Title: PP_3569 (Quinate dehydrogenase (Pyrroloquinoline-quinone), putative), Pseudomonas putida

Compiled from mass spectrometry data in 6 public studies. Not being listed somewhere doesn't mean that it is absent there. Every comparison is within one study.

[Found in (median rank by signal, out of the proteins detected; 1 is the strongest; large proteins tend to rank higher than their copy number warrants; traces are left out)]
• cultured cells  rank 1200 of 1800 (3 studies, 620 to 1300)

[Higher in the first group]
• Pseudomonas putida KT2440 wild-type strain cultures; acetate vs glucose as carbon source: 9.5x (n=3)
• Pseudomonas putida KT2440 engineered strain 2595; 24 h vs 8 h in deepwell plates: 2.3x (n=3)
• Pseudomonas putida KT2440 engineered strain 2595; 48 h vs 8 h in deepwell plates: 2.8x (n=3)
• Pseudomonas putida KT2440 engineered strain 2595; 24 h vs 8 h in tubes: 1.6x (n=3)
• Pseudomonas putida KT2440 isoprenol-producing CRISPRi strains; CRISPRi of PP_0813, PP_0814, PP_1769 vs control strain: 4.1x (n=3)

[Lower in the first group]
• genome-reduced Pseudomonas putida KT2440 SEM1.4 cells grown on acetate minimal medium; gacA E197K and fabB L77P double mutant vs parental strain, both grown in 100 mM acetate: 5.8x (n=4)